**Homo sapiens RASSF4 – Ras association domain-containing protein 4**

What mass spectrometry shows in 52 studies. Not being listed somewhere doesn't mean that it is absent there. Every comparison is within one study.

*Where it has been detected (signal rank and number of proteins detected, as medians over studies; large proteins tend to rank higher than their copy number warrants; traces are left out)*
SEM cells	#740 of 8100 (1 study)
iPSC-derived macrophages	#2600 of 9100 (1 study)
mature monocyte-derived dendritic cells	#2100 of 3800 (1 study)
monocyte-derived mature dendritic cells	#2200 of 3900 (1 study)
HMy2.C1R cells	#3100 of 7700 (1 study)
trophectoderm-like cells	#3300 of 8600 (1 study)
monocyte-derived mature dendritic cells (Homo sapiens with Human alphaherpesvirus 1)	#2300 of 3900 (1 study)
monocyte-derived macrophages	#2500 of 4400 (2 studies, 1200 to 3900)
T2 cells	#2600 of 4700 (1 study)
AML cells	#3200 of 6600 (1 study)
MM.1S cells	#3400 of 6900 (4 studies, 2600 to 3900)
monocyte-derived mature dendritic cells (Homo sapiens with Human alphaherpesvirus 2)	#2500 of 3900 (1 study)
OPM-2 cells	#3700 of 8100 (1 study)
mature monocyte-derived dendritic cells (Homo sapiens with human herpesvirus 2)	#2600 of 3800 (1 study)
ovarian tumor	#4100 of 8900 (1 study)
PSN1 cells	#4200 of 8900 (1 study)
iPSC-derived myoblasts	#3400 of 5700 (1 study)
microglia	#4100 of 7200 (1 study)
pancreatic stroma	#3600 of 5300 (1 study)
induced pluripotent stem cells	#4700 of 8800 (2 studies, 3500 to 5800)
HepG2 cells	#4600 of 8200 (7 studies, 2300 to 5600)
RC-K8 cells	#4900 of 7800 (1 study)
JJN-3 cells	#5200 of 8400 (1 study)
HMC3 cells	#5400 of 8200 (1 study)
kidney tubular epithelial cells	#6100 of 9200 (1 study)

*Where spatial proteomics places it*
cytosol	NCI-H2009 cells

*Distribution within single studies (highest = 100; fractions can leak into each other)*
HCC1143 cells 100, CAL-51 cells 91, MDA-MB-157 cells 90, SUM149PT cells 56, down to MCF7 cells 20
HCC2157 cells 100, MDA-MB-231 cells 39, HCC1937 cells 22, BT-549 cells 18, down to MDA-MB-453 cells 12
CCRF-SB cells 100, COG-LL-356h cells 59, RPMI-8402 cells 37, TALL-104 cells 35, down to 380 cells 6

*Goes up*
Ngn2-induced neurons (18 days) vs hiPSCs, in human hiPSC-derived Ngn2-induced neurons vs human hiPSCs: 5-fold (n=2)
iPSC 201B7 vs parental dermal fibroblasts, in human induced pluripotent stem cells 201B7 vs human dermal fibroblasts HDF1388 in culture: quantified only in iPSC (n=3)
day 60 vs day 5 of maturation, cTnC D65A mutant, in human iPSC-derived cardiomyocytes: 15-fold (n=3)
day 17 of differentiation vs day 0, in human induced pluripotent stem cells differentiated into keratinocytes in culture: 3.2-fold (n=5)
day 3 of neuronal differentiation vs undifferentiated iPSCs, in human KOLF2.1J iPSCs differentiated into neurons in culture: 1.7-fold (n=5)
day 7 of neuronal differentiation vs undifferentiated iPSCs, in human KOLF2.1J iPSCs differentiated into neurons in culture: 3.5-fold (n=5)
day 10 of neuronal differentiation vs undifferentiated iPSCs, in human KOLF2.1J iPSCs differentiated into neurons in culture: 3.5-fold (n=5)
day 14 of neuronal differentiation vs undifferentiated iPSCs, in human KOLF2.1J iPSCs differentiated into neurons in culture: 3.7-fold (n=5); this study has 2 more such comparisons
day 11 of differentiation vs day 0 iPSCs, in human Ff-I01 iPSCs differentiated into hepatocyte-like cells in 2D culture: 2.4-fold (n=3)
day 13 of differentiation vs day 0 iPSCs, in human Ff-I01 iPSCs differentiated into hepatocyte-like cells in 2D culture: 4.8-fold (n=3)
day 17 of differentiation vs day 0 iPSCs, in human Ff-I01 iPSCs differentiated into hepatocyte-like cells in 2D culture: 3.7-fold (n=2)
day 21 of differentiation vs day 0 iPSCs, in human Ff-I01 iPSCs differentiated into hepatocyte-like cells in 2D culture: 4.8-fold (n=3)
differentiation day 1 (24 h) vs proliferating myoblasts (day -1), in immortalized human KM155C25 skeletal muscle satellite cells: 1.7-fold (n=3)
differentiation day 2 (48 h) vs proliferating myoblasts (day -1), in immortalized human KM155C25 skeletal muscle satellite cells: 2.8-fold (n=3)
differentiation day 3 (72 h) vs proliferating myoblasts (day -1), in immortalized human KM155C25 skeletal muscle satellite cells: 4.1-fold (n=3)
differentiation day 4 (96 h) vs proliferating myoblasts (day -1), in immortalized human KM155C25 skeletal muscle satellite cells: 3.9-fold (n=3)
palbociclib (7 days) vs DMSO, in serum-containing medium, in human MDA-MB-231 breast cancer cells: 2-fold (n=2)
palbociclib (7 days) vs DMSO, serum-free medium for the last 24 h, in human MDA-MB-231 breast cancer cells: 1.7-fold (n=3)
M1 polarization (LPS + IFN-gamma) vs M2 polarization (IL-4 + IL-13), in in vitro polarized macrophages derived from blood monocytes of healthy donors: 2.9-fold (n=3)
differentiation medium vs proliferation medium, in immortalized human skeletal muscle cells (7304.1 line) in differentiation medium vs immortalized human skeletal muscle cells (7304.1 line) in proliferation medium: quantified only in differentiated control (n=3)
IGF1 supplementation vs none, day 3 of differentiation, in primary human myotubes differentiated in culture from skeletal muscle myoblasts in serum-free medium: 1.9-fold (n=4)
IFN-γ (48 h) vs no IFN-γ, both with negative control siRNA, in human NCI-H1944 lung adenocarcinoma cells: 1.3-fold (n=3)
prostratin vs untreated, in human U937 promonocytic cells: 1.6-fold (n=3)

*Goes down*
EBV infection (2 days) vs uninfected, in primary B cells isolated from human peripheral blood and cultured: 1.4-fold (n=3)
Inflachromene (5 days) vs untreated, in proliferative early-passage human IMR90 lung fibroblasts: quantified only in untreated (n=3)
passage 0 vs day 17 of differentiation, in human induced pluripotent stem cells differentiated into keratinocytes in culture: 3.5-fold (n=5)
day 7 of differentiation vs day 0 iPSCs, in human Ff-I01 iPSCs differentiated into hepatocyte-like cells in 2D culture: 1.9-fold (n=3)
squamous cell carcinoma vs adenocarcinoma, in early-stage non-small cell lung cancer tumours: 1.3-fold (n=32)
M2c (M-CSF, then IL-10) vs M1 (GM-CSF, then LPS and IFN-γ), in primary human monocyte-derived macrophages differentiated in vitro from blood CD14+ monocytes: 8.4-fold (n=4)
10 µM TBBPA vs DMSO (4 days), in in vitro differentiated human SGBS adipocytes: 3.3-fold (n=4)
10 µM TBBPS vs DMSO (4 days), in in vitro differentiated human SGBS adipocytes: 1.5-fold (n=4)
10 µM TCBPA vs DMSO (4 days), in in vitro differentiated human SGBS adipocytes: 2.8-fold (n=4)
rosiglitazone vs DMSO (8 days), in in vitro differentiated human SGBS adipocytes: 1.9-fold (n=3); this study has 3 more such comparisons
PMA-differentiated M0 macrophages vs undifferentiated THP-1 monocytes, in PMA-differentiated human THP-1 macrophages vs human THP-1 cells: 1.8-fold (n=3)
temozolomide for 6 days vs untreated, in human U251 glioblastoma cells under continuous temozolomide treatment: quantified only in Day 0 (n=5)
DON vs untreated, in human U937 promonocytic cells: 1.6-fold (n=3)
DON plus prostratin vs untreated, in human U937 promonocytic cells: 1.6-fold (n=3)

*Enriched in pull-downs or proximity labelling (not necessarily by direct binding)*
anti-HTT antibody pull-down vs anti-GFP antibody pull-down, in anti-immunoprecipitates from human iPSC-derived striatal neurons: quantified only in HTT antibody (n=12)